sel1l – Protein sel-1 homolog 1 in Danio rerio

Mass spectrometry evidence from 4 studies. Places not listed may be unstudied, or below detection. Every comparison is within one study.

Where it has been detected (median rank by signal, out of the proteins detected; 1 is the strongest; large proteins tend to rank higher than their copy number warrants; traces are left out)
  embryo; #1400 of 3800 (1 study)
  larval trunk; #1900 of 6800 (1 study)
  liver; #2500 of 5200 (1 study)

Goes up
  zebrafish PAC2 embryonic cell line cultured cells; day 28 (late stationary phase) vs day 4 (early exponential phase): 2× (n=3)
  zebrafish PAC2 embryonic cell line cultured cells; day 18 (early stationary phase) vs day 7 (mid-exponential phase): 1.6× (n=3)